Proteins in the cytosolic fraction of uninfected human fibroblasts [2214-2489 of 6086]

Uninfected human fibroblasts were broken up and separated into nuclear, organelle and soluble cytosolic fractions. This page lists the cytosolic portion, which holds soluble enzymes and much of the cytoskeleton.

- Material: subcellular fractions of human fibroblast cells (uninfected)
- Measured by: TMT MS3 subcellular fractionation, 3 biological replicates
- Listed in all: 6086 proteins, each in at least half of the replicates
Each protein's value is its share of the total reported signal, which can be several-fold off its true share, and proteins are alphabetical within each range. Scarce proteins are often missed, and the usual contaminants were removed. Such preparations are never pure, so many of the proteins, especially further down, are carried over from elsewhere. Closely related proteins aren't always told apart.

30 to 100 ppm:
gene	description	usual location
AAMDC	Mth938 domain-containing protein	cytoplasm
AAR2	Protein AAR2 homolog	
ABHD12	Lysophosphatidylserine lipase ABHD12	endoplasmic reticulum
ACAA2	3-ketoacyl-CoA thiolase, mitochondrial	mitochondrion
ACACB	Acetyl-CoA carboxylase 2	mitochondrion
ACAD9	Complex I assembly factor ACAD9, mitochondrial	mitochondrion
ACADM	Medium-chain specific acyl-CoA dehydrogenase, mitochondrial	mitochondrion
ACADVL	Very long-chain specific acyl-CoA dehydrogenase, mitochondrial	mitochondrion
ACBD6	Acyl-CoA-binding domain-containing protein 6	cytoplasm and nucleus
ADAMTS1	A disintegrin and metalloproteinase with thrombospondin motifs 1	secreted and extracellular space
AFG3L2	Mitochondrial inner membrane m-AAA protease component AFG3L2	mitochondrion
AK2	Adenylate kinase 2, mitochondrial	mitochondrion
ALPK2	Alpha-protein kinase 2	basolateral cell membrane
ANKS1A	Ankyrin repeat and SAM domain-containing protein 1A	cytoplasm and cell projection
APBB1IP	Amyloid beta A4 precursor protein-binding family B member 1-interacting protein	cell membrane and cell projection
ARF4	ADP-ribosylation factor 4	Golgi and membrane
ARFIP2	Arfaptin-2	Golgi
ARHGAP21	Rho GTPase-activating protein 21	Golgi and cell junction
ARID1A	AT-rich interactive domain-containing protein 1A	nucleus
ARMC8	Armadillo repeat-containing protein 8	nucleus and cytoplasm
AVL9	Late secretory pathway protein AVL9 homolog	recycling endosome and membrane
BACH1	Transcription regulator protein BACH1	nucleus
BAIAP2	BAR/IMD domain-containing adapter protein 2	cytoplasm and membrane
BIN3	Bridging integrator 3	cytoplasm and cytoskeleton
BMP2K	BMP-2-inducible protein kinase	nucleus
BUB1	Mitotic checkpoint serine/threonine-protein kinase BUB1	nucleus and chromosome
BUB3	Mitotic checkpoint protein BUB3	nucleus and chromosome
BYSL	Bystin	cytoplasm and nucleus
C17orf75	Protein Njmu-R1	Golgi and cytoplasmic vesicle
C1QBP	Complement component 1 Q subcomponent-binding protein, mitochondrial	mitochondrion and nucleus
C3orf38	Uncharacterized protein C3orf38	
CAMK1	Calcium/calmodulin-dependent protein kinase type 1	cytoplasm and nucleus
CBFB	Core-binding factor subunit beta	nucleus
CCDC22	Coiled-coil domain-containing protein 22	endosome and cytoplasm
CCDC43	Coiled-coil domain-containing protein 43	
CCDC51	Mitochondrial potassium channel	mitochondrion
CCDC9	Coiled-coil domain-containing protein 9	
CCDC93	Coiled-coil domain-containing protein 93	early endosome
CDC23	Cell division cycle protein 23 homolog	
CDC34	Ubiquitin-conjugating enzyme E2 R1	cytoplasm and nucleus
CDC42EP4	Cdc42 effector protein 4	endomembrane system and cytoplasm
CDK13	Cyclin-dependent kinase 13	nucleus
CDKN2C	Cyclin-dependent kinase 4 inhibitor C	
CEP192	Centrosomal protein of 192 kDa	cytoplasm and cytoskeleton
CEP250	Centrosome-associated protein CEP250	cytoplasm and perinuclear region
CEP43	Centrosomal protein 43	cytoplasm and cytoskeleton
CHM	Rab proteins geranylgeranyltransferase component A 1	cytoplasm and cytosol
CIRBP	Cold-inducible RNA-binding protein	nucleus and nucleoplasm
CKAP2	Cytoskeleton-associated protein 2	cytoplasm and cytoskeleton
CLNS1A	Methylosome subunit pICln	cytoplasm and cytosol
CLPX	ATP-dependent clpX-like chaperone, mitochondrial	mitochondrion
COASY	Bifunctional coenzyme A synthase	cytoplasm and mitochondrion
COL5A2	Collagen alpha-2(V) chain	secreted and extracellular space
COPZ2	Coatomer subunit zeta-2	cytoplasm and endoplasmic reticulum
CPD	Carboxypeptidase D	cell membrane
CPOX	Oxygen-dependent coproporphyrinogen-III oxidase, mitochondrial	mitochondrion
CSNK1A1	Casein kinase I isoform alpha	cytoplasm and cytoskeleton
CTNNAL1	Alpha-catulin	cytoplasm and cytoskeleton
CTNNBL1	Beta-catenin-like protein 1	nucleus and cytoplasm
CWC22	Pre-mRNA-splicing factor CWC22 homolog	nucleus
CWC27	Spliceosome-associated protein CWC27 homolog	nucleus
DCAF6	DDB1- and CUL4-associated factor 6	nucleus
DCAF8	DDB1- and CUL4-associated factor 8	nucleus and cytoplasm
DCTN6	Dynactin subunit 6	cytoplasm and cytoskeleton
DDX19A	ATP-dependent RNA helicase DDX19A	cytoplasm and nucleus
DDX54	ATP-dependent RNA helicase DDX54	nucleus and nucleolus
DHX8	ATP-dependent RNA helicase DHX8	nucleus
DIP2B	Disco-interacting protein 2 homolog B	cell projection and dendrite
DLAT	Dihydrolipoyllysine-residue acetyltransferase component of pyruvate dehydrogenase complex, mitochondrial	mitochondrion
DLD	Dihydrolipoyl dehydrogenase, mitochondrial	mitochondrion and nucleus
DNAJB6	DnaJ homolog subfamily B member 6	cytoplasm and perinuclear region
DNAJC2	DnaJ homolog subfamily C member 2	nucleus and cytoplasm
DNAJC6	Auxilin	cytoplasmic vesicle and clathrin-coated vesicle
DTD1	D-aminoacyl-tRNA deacylase 1	nucleus and cytoplasm
DUS3L	tRNA-dihydrouridine(47) synthase [NAD(P)(+)]-like	
DYNC2H1	Cytoplasmic dynein 2 heavy chain 1	cytoplasm and cytoskeleton
DYRK1A	Dual specificity tyrosine-phosphorylation-regulated kinase 1A	nucleus
ECE1	Endothelin-converting enzyme 1	cell membrane
ECHS1	Enoyl-CoA hydratase, mitochondrial	mitochondrion
EIF2D	Eukaryotic translation initiation factor 2D	cytoplasm
EMC1	ER membrane protein complex subunit 1	endoplasmic reticulum
ERAP2	Endoplasmic reticulum aminopeptidase 2	endoplasmic reticulum
EXOC2	Exocyst complex component 2	midbody and midbody ring
EXOC4	Exocyst complex component 4	midbody and midbody ring
EXOC7	Exocyst complex component 7	cytoplasm and cytosol
EXOSC7	Exosome complex component RRP42	nucleus and nucleolus
FAM107B	Protein FAM107B	
FAM118B	Protein FAM118B	nucleus and cajal body
FAM91A1	Protein FAM91A1	Golgi and cytoplasmic vesicle
FAM98A	Protein FAM98A	
FBLN2	Fibulin-2	secreted and extracellular space
FBXL18	F-box/LRR-repeat protein 18	
FEN1	Flap endonuclease 1	nucleus and nucleolus
FKBP3	Peptidyl-prolyl cis-trans isomerase FKBP3	nucleus
FMNL3	Formin-like protein 3	cytoplasm and cell membrane
GBP3	Guanylate-binding protein 3	cytoplasm and perinuclear region
GIPC1	PDZ domain-containing protein GIPC1	cytoplasm and membrane
GLTP	Glycolipid transfer protein	cytoplasm
GNL3L	Guanine nucleotide-binding protein-like 3-like protein	nucleus and nucleolus
GSPT2	Eukaryotic peptide chain release factor GTP-binding subunit ERF3B	cytoplasm
GSTK1	Glutathione S-transferase kappa 1	peroxisome
HECW2	E3 ubiquitin-protein ligase HECW2	cytoplasm and cytoskeleton
HLCS	Biotin--protein ligase	cytoplasm and mitochondrion
HPS5	BLOC-2 complex member HPS5	cytoplasm and cytosol
HSPE1	10 kDa heat shock protein, mitochondrial	mitochondrion
HYPK	Huntingtin-interacting protein K	nucleus and cytoplasm
IDH3A	Isocitrate dehydrogenase [NAD] subunit alpha, mitochondrial	mitochondrion
IREB2	Iron-responsive element-binding protein 2	cytoplasm
ITPR3	Inositol 1,4,5-trisphosphate-gated calcium channel ITPR3	endoplasmic reticulum and cytoplasmic vesicle
ITPRID2	Protein ITPRID2	cytoplasm
IWS1	Protein IWS1 homolog	nucleus
JAK1	Tyrosine-protein kinase JAK1	endomembrane system
KCTD10	BTB/POZ domain-containing adapter for CUL3-mediated RhoA degradation protein 3	nucleus
KIF14	Kinesin-like protein KIF14	nucleus and cytoplasm
KIF20A	Kinesin-like protein KIF20A	Golgi and cytoplasm
KIF23	Kinesin-like protein KIF23	nucleus and cytoplasm
KIF7	Kinesin-like protein KIF7	cell projection and cilium
LAMB2	Laminin subunit beta-2	secreted and extracellular space
LMAN2	Vesicular integral-membrane protein VIP36	endoplasmic reticulum and Golgi
LUM	Lumican	secreted and extracellular space
LYPLA2	Acyl-protein thioesterase 2	cytoplasm
MAD1L1	Mitotic spindle assembly checkpoint protein MAD1	nucleus and chromosome
MAP4K5	Mitogen-activated protein kinase kinase kinase kinase 5	cytoplasm
MAPK9	Mitogen-activated protein kinase 9	cytoplasm and nucleus
MAPRE2	Microtubule-associated protein RP/EB family member 2	cytoplasm and cytoskeleton
MASTL	Serine/threonine-protein kinase greatwall	cytoplasm and cytoskeleton
MBNL1	Muscleblind-like protein 1	nucleus and cytoplasm
MCM3AP	Germinal-center associated nuclear protein	nucleus and nuclear pore complex
MDC1	Mediator of DNA damage checkpoint protein 1	nucleus and chromosome
MEPCE	7SK snRNA methylphosphate capping enzyme	nucleus
MIB1	E3 ubiquitin-protein ligase MIB1	cytoplasm and cytoskeleton
MLH1	DNA mismatch repair protein Mlh1	nucleus and chromosome
MOB4	MOB-like protein phocein	cytoplasm and perinuclear region
MORC3	MORC family CW-type zinc finger protein 3	nucleus and nucleoplasm
MRC2	C-type mannose receptor 2	membrane
MTHFS	5-formyltetrahydrofolate cyclo-ligase	cytoplasm
NANP	N-acylneuraminate-9-phosphatase	
NBAS	NBAS subunit of NRZ tethering complex	cytoplasm and endoplasmic reticulum
NCALD	Neurocalcin-delta	
NCBP1	Nuclear cap-binding protein subunit 1	nucleus and cytoplasm
NCOR1	Nuclear receptor corepressor 1	nucleus
NELFE	Negative elongation factor E	nucleus and chromosome
NOB1	RNA-binding protein NOB1	nucleus
NOP58	Nucleolar protein 58	nucleus and nucleolus
NOSIP	Nitric oxide synthase-interacting protein	cytoplasm and nucleus
NQO2	Ribosyldihydronicotinamide dehydrogenase [quinone]	cytoplasm
NT5C3A	Cytosolic 5'-nucleotidase 3A	cytoplasm and endoplasmic reticulum
NUDCD2	NudC domain-containing protein 2	chromosome and centromere
NUP155	Nuclear pore complex protein Nup155	nucleus and nuclear pore complex
NUP62	Nuclear pore glycoprotein p62	nucleus and nuclear pore complex
OCRL	Inositol polyphosphate 5-phosphatase OCRL	cytoplasmic vesicle and phagosome membrane
OSBPL1A	Oxysterol-binding protein-related protein 1	late endosome
OVCA2	Esterase OVCA2	
PAAF1	Proteasomal ATPase-associated factor 1	
PAK4	Serine/threonine-protein kinase PAK 4	cytoplasm
PARD3	Partitioning defective 3 homolog	cytoplasm and endomembrane system
PAXX	Protein PAXX	nucleus and chromosome
PCID2	PCI domain-containing protein 2	cytoplasm and nucleus
PDCD6	Programmed cell death protein 6	endoplasmic reticulum and cytoplasmic vesicle
PDE4DIP	Myomegalin	Golgi and cytoplasm
PDLIM4	PDZ and LIM domain protein 4	cytoplasm and cytoskeleton
PES1	Pescadillo homolog	nucleus and nucleolus
PEX5	Peroxisomal targeting signal 1 receptor	cytoplasm and cytosol
PI4K2A	Phosphatidylinositol 4-kinase type 2-alpha	Golgi and membrane raft
PI4KA	Phosphatidylinositol 4-kinase alpha	cytoplasm and cell membrane
PI4KB	Phosphatidylinositol 4-kinase beta	endomembrane system and mitochondrion
PICALM	Phosphatidylinositol-binding clathrin assembly protein	cell membrane and membrane
PIK3CA	Phosphatidylinositol 4,5-bisphosphate 3-kinase catalytic subunit alpha isoform	
PIK3R2	Phosphatidylinositol 3-kinase regulatory subunit beta	
PKIG	cAMP-dependent protein kinase inhibitor gamma	
PLBD2	Putative phospholipase B-like 2	lysosome
PLCD1	1-phosphatidylinositol 4,5-bisphosphate phosphodiesterase delta-1	
PLXNB2	Plexin-B2	cell membrane
POLR1C	DNA-directed RNA polymerases I and III subunit RPAC1	nucleus and nucleolus
POLR2E	DNA-directed RNA polymerases I, II, and III subunit RPABC1	nucleus and nucleolus
POP1	Ribonucleases P/MRP protein subunit POP1	nucleus and nucleolus
PPCS	Phosphopantothenate--cysteine ligase	
PPFIA1	Liprin-alpha-1	cytoplasm and cell cortex
PPP1R12C	Protein phosphatase 1 regulatory subunit 12C	cytoplasm and cytoskeleton
PPP1R2	Protein phosphatase inhibitor 2	
PPP4R3A	Serine/threonine-protein phosphatase 4 regulatory subunit 3A	cytoplasm and cytoskeleton
PPP6R2	Serine/threonine-protein phosphatase 6 regulatory subunit 2	cytoplasm
PRKAB2	5'-AMP-activated protein kinase subunit beta-2	
PSMG2	Proteasome assembly chaperone 2	nucleus
PSMG3	Proteasome assembly chaperone 3	
PTEN	Phosphatidylinositol 3,4,5-trisphosphate 3-phosphatase and dual-specificity protein phosphatase PTEN	cytoplasm and nucleus
Q6ZSR9	Uncharacterized protein FLJ45252	
R3HCC1	R3H and coiled-coil domain-containing protein 1	
RAPGEF6	Rap guanine nucleotide exchange factor 6	cytoplasm and cell membrane
RASAL2	Ras GTPase-activating protein nGAP	
RBM17	Splicing factor 45	nucleus
RBM3	RNA-binding protein 3	nucleus and cytoplasm
RNASEH2A	Ribonuclease H2 subunit A	nucleus
RNF40	E3 ubiquitin-protein ligase BRE1B	nucleus
RPL29	Large ribosomal subunit protein eL29	cytoplasm
RPL36A	Large ribosomal subunit protein eL42	cytoplasm
RPLP0	Large ribosomal subunit protein uL10	nucleus and cytoplasm
RPS21	Small ribosomal subunit protein eS21	cytoplasm and cytosol
RPS25	Small ribosomal subunit protein eS25	cytoplasm
RPS26	Small ribosomal subunit protein eS26	cytoplasm and cytosol
RPS28	Small ribosomal subunit protein eS28	cytoplasm and cytosol
RPUSD2	Pseudouridylate synthase RPUSD2	
RSF1	Remodeling and spacing factor 1	nucleus
RTN4	Reticulon-4	endoplasmic reticulum and cell membrane
S100A13	Protein S100-A13	cytoplasm and secreted
SAMD9	Sterile alpha motif domain-containing protein 9	cytoplasm
SART1	U4/U6.U5 tri-snRNP-associated protein 1	nucleus
SCLY	Selenocysteine lyase	cytoplasm and cytosol
SCRN2	Secernin-2	
SCUBE3	Signal peptide, CUB and EGF-like domain-containing protein 3	secreted and cell surface
SDF4	45 kDa calcium-binding protein	Golgi and cytoplasm
SEC63	Translocation protein SEC63 homolog	endoplasmic reticulum
SEH1L	Nucleoporin SEH1	chromosome and centromere
SEPTIN11	Septin-11	cytoplasm and cytoskeleton
SF1	Splicing factor 1	nucleus
SFN	14-3-3 protein sigma	cytoplasm and nucleus
SFRP1	Secreted frizzled-related protein 1	secreted
SH3BP1	SH3 domain-binding protein 1	cell projection and cell junction
SIK3	Serine/threonine-protein kinase SIK3	cytoplasm
SIPA1	Signal-induced proliferation-associated protein 1	nucleus and cytoplasm
SMAD2	Mothers against decapentaplegic homolog 2	cytoplasm and nucleus
SMAD4	Mothers against decapentaplegic homolog 4	cytoplasm and nucleus
SMARCAD1	SWI/SNF-related matrix-associated actin-dependent regulator of chromatin subfamily A containing DEAD/H box 1	nucleus and chromosome
SMG6	Telomerase-binding protein EST1A	nucleus and nucleolus
SMN1	Survival motor neuron protein	nucleus and gem
SNRPA	U1 small nuclear ribonucleoprotein A	nucleus
SNX18	Sorting nexin-18	endomembrane system and endosome membrane
SNX7	Sorting nexin-7	early endosome membrane
SOWAHC	Ankyrin repeat domain-containing protein SOWAHC	
SRR	Serine racemase	
SSH3	Protein phosphatase Slingshot homolog 3	cytoplasm and cytoskeleton
SSNA1	Microtubule nucleation factor SSNA1	nucleus and cytoplasm
STXBP5	Syntaxin-binding protein 5	cytoplasm and cell membrane
SUCLG2	Succinate--CoA ligase [GDP-forming] subunit beta, mitochondrial	mitochondrion
TAF7	Transcription initiation factor TFIID subunit 7	nucleus
TECPR2	Tectonin beta-propeller repeat-containing protein 2	
TELO2	Telomere length regulation protein TEL2 homolog	cytoplasm and membrane
TGOLN2	Trans-Golgi network integral membrane protein 2	cell membrane and Golgi
TMED2	Transmembrane emp24 domain-containing protein 2	cytoplasmic vesicle membrane and cytoplasmic vesicle
TMEM43	Transmembrane protein 43	endoplasmic reticulum and nucleus
TMSB10	Thymosin beta-10	cytoplasm and cytoskeleton
TNIK	TRAF2 and NCK-interacting protein kinase	nucleus and cytoplasm
TNIP1	TNFAIP3-interacting protein 1	cytoplasm and nucleus
TNRC6A	Trinucleotide repeat-containing gene 6A protein	cytoplasm and p-body
TNRC6B	Trinucleotide repeat-containing gene 6B protein	cytoplasm and p-body
TRAPPC12	Trafficking protein particle complex subunit 12	endoplasmic reticulum and nucleus
TRMT1	tRNA (guanine(26)-N(2))-dimethyltransferase	mitochondrion and nucleus
TTK	Dual specificity protein kinase TTK	
TTPAL	Alpha-tocopherol transfer protein-like	
TUBGCP2	Gamma-tubulin complex component 2	cytoplasm and cytoskeleton
TUBGCP3	Gamma-tubulin complex component 3	cytoplasm and cytoskeleton
TUT4	Terminal uridylyltransferase 4	nucleus and cytoplasm
UBE2S	Ubiquitin-conjugating enzyme E2 S	
UBE2T	Ubiquitin-conjugating enzyme E2 T	nucleus
UBQLN1	Ubiquilin-1	cytoplasm and nucleus
UPF3B	Regulator of nonsense transcripts 3B	nucleus and cytoplasm
USP39	Ubiquitin carboxyl-terminal hydrolase 39	nucleus
USP53	Ubiquitin carboxyl-terminal hydrolase 53	cell junction and tight junction
VAC14	Protein VAC14 homolog	endosome membrane and microsome membrane
VPS11	Vacuolar protein sorting-associated protein 11 homolog	endosome and late endosome membrane
VPS16	Vacuolar protein sorting-associated protein 16 homolog	late endosome membrane and lysosome
VPS41	Vacuolar protein sorting-associated protein 41 homolog	endosome membrane and late endosome membrane
WAPL	Wings apart-like protein homolog	nucleus and chromosome
WASHC2C	WASH complex subunit 2C	early endosome membrane and cell membrane
WASHC3	WASH complex subunit 3	early endosome
WDR36	WD repeat-containing protein 36	nucleus and nucleolus
WDR4	tRNA (guanine-N(7)-)-methyltransferase non-catalytic subunit WDR4	nucleus and chromosome
WDR6	tRNA (34-2'-O)-methyltransferase regulator WDR6	cytoplasm
WDR62	WD repeat-containing protein 62	nucleus and cytoplasm
XAB2	Pre-mRNA-splicing factor SYF1	nucleus
XRCC4	DNA repair protein XRCC4	nucleus and chromosome
ZC3H7A	Zinc finger CCCH domain-containing protein 7A	nucleus
ZC3HAV1L	Zinc finger CCCH-type antiviral protein 1-like	
ZMIZ1	Zinc finger MIZ domain-containing protein 1	nucleus and nucleoplasm
ZNF622	Cytoplasmic 60S subunit biogenesis factor ZNF622	cytoplasm and nucleus
ZNG1A	Zinc-regulated GTPase metalloprotein activator 1A	nucleus